**Crip2 Cysteine-rich protein 2 in Rattus norvegicus**

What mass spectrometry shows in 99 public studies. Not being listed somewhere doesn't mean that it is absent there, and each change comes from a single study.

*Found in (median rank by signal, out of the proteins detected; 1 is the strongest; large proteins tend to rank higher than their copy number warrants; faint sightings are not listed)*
lung	no. 83 of 5100 (3 studies, 47 to 200)
right atrium	no. 190 of 5700 (1 study)
left ventricle	no. 190 of 5400 (1 study)
glomerulus	no. 220 of 6200 (1 study)
right ventricle	no. 180 of 3200 (2 studies, 160 to 200)
left atrium	no. 240 of 5600 (1 study)
heart left ventricle	no. 230 of 3300 (5 studies, 120 to 1700)
heart ventricle	no. 200 of 2100 (1 study)
cardiomyocytes	no. 260 of 3500 (4 studies, 130 to 380)
atrial cardiomyocytes	no. 350 of 4400 (1 study)
heart	no. 250 of 2100 (14 studies, middle half 170 to 410)
medial amygdala	no. 390 of 4500 (1 study)
retina	no. 150 of 690 (1 study)
kidney tubules	no. 600 of 5900 (1 study)
spleen	no. 410 of 2600 (1 study)
ependymal cells	no. 300 of 1100 (1 study)
submandibular gland	no. 630 of 4700 (1 study)
neocortex	no. 570 of 3300 (1 study)
cortical neurons	no. 580 of 3300 (2 studies, 420 to 750)
visual cortex	no. 460 of 1900 (1 study)
cerebral cortex	no. 720 of 3900 (1 study)
PC12 cells	no. 750 of 3600 (3 studies, 730 to 920)
thymus	no. 780 of 3800 (1 study)
trigeminal ganglion	no. 890 of 4800 (1 study)
kidney	no. 920 of 5100 (5 studies, 710 to 2400)
liver	no. 760 of 3300 (12 studies, middle half 590 to 1300)
cardiac fibroblasts	no. 710 of 2800 (1 study)
spinal cord	no. 1100 of 5500 (4 studies, 540 to 3600)
brain	no. 860 of 3300 (8 studies, middle half 720 to 1200)
astrocytes	no. 930 of 3700 (1 study)
nucleus accumbens	no. 1200 of 5900 (2 studies, 700 to 1700)
blood	no. 600 of 1400 (1 study)
skeletal muscle	no. 870 of 2600 (2 studies, 680 to 1100)
primitive heart tube	no. 1500 of 7100 (1 study)
Sertoli cells	no. 1200 of 4400 (1 study)
colon	no. 790 of 1800 (1 study)
primary hepatocytes	no. 880 of 2200 (1 study)
muscle	no. 720 of 1400 (1 study)
bronchoalveolar lavage fluid	no. 660 of 1100 (1 study)
spinal dorsal horn	no. 900 of 1700 (1 study)
frontal cortex	no. 1700 of 5800 (2 studies, 990 to 2300)
bone marrow mesenchymal stromal cells	no. 1900 of 7300 (1 study)
hippocampus	no. 1600 of 4200 (10 studies, middle half 750 to 2100)
cardiomyocyte-neuron co-culture	no. 1300 of 2500 (1 study)
ovary	no. 1300 of 2400 (1 study)
neurointermediate lobe of pituitary	no. 2500 of 7400 (2 studies, 2300 to 2700)
cultured neuronal cells	no. 2300 of 6300 (1 study)
medial prefrontal cortex	no. 2100 of 4500 (1 study)
testis	no. 1900 of 2900 (3 studies, 1600 to 3100)
lateral septum	no. 2300 of 3800 (1 study)

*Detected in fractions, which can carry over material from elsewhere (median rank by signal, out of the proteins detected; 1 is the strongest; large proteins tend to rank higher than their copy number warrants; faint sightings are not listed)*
liver, microsomes	no. 720 of 5400 (1 study)
striatum, membranes	no. 620 of 2400 (1 study)
hippocampus, synaptoneurosomes	no. 1000 of 3800 (1 study)

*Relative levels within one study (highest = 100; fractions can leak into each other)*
right ventricle 100, left ventricle 88, right atrium 68, left atrium 41
heart 100, lung 57, liver 16, spleen 9, down to testis 1
lung 100, kidney 17, skeletal muscle 17, testis 4

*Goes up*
15 days vs day of myocardial infarction, untreated [heart tissue of rats]: 2.9x (n=3)
supravalvar aortic stenosis vs sham control, both sedentary [left ventricle myocardium of adult Wistar rats]: 2.8x (n=10)
NHE6 knockout vs wild type [hippocampus of 8.5-month-old male rats]: 1.4x (n=7)
1 day of differentiation vs undifferentiated myoblasts [membrane-enriched fraction of rat L6 myoblast cell line differentiated into myotubes]: 1.4x (n=3)
3 days of differentiation vs undifferentiated myoblasts [membrane-enriched fraction of rat L6 myoblast cell line differentiated into myotubes]: 1.5x (n=3)
7-day myotubes vs undifferentiated myoblasts [membrane-enriched fraction of rat L6 myoblast cell line differentiated into myotubes]: 1.8x (n=3)

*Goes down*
TNBS-induced ulcerative colitis vs untreated control [colon tissue of rats]: 2x (n=3)
Tbx18 transduction vs GFP transduction [neonatal rat ventricular myocytes in culture]: 1.4x (n=5)

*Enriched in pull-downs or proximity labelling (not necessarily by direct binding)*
biotinylated (+H2O2) vs non-activated (-H2O2) Cavβ2b-APEX2 pull-down [streptavidin pull-downs from adult rat cardiomyocytes expressing Cavβ2b-V5-APEX2, treated with biotin-phenol]: quantified only in with H2O2 (n=3)

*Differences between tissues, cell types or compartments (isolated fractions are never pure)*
synaptic vesicle fraction vs synaptosome fraction [Rattus norvegicus brain]: 9.2x lower (n=3)
brain vs liver [Rattus norvegicus]: 1.9x lower (n=3)
cardiac fibroblasts vs cardiomyocytes [Rattus norvegicus]: 2.8x lower (n=3)
defect callus with scaffold vs contralateral bone, diabetic rats, 21 days [femoral bone tissue of rats]: 1.7x higher (n=4)
kidney vs lung [Rattus norvegicus]: 8.2x lower (n=8, technical repeats)
kidney vs liver [Rattus norvegicus]: 2.4x lower (n=3)
tubules vs glomeruli, after ex vivo perifusion [Rattus norvegicus]: 3.3x lower (n=3)
left atrium vs left ventricle [heart tissue of rats]: 2.1x lower (n=3)
liver vs brain [Rattus norvegicus]: 2.3x higher (n=8, technical repeats)
lung vs kidney [Rattus norvegicus]: 5.5x higher (n=4)
skeletal muscle vs heart [Rattus norvegicus]: 17x lower (n=8, technical repeats)
testis vs liver, both fresh frozen [Rattus norvegicus]: 7.2x lower (n=4)
testis vs kidney [Rattus norvegicus]: 4.6x lower (n=4)

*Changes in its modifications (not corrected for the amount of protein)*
S104 phosphorylation (P36201): hyperosmotic stress vs untreated [differentiated rat L6 myotubes]: 20x higher (n=3)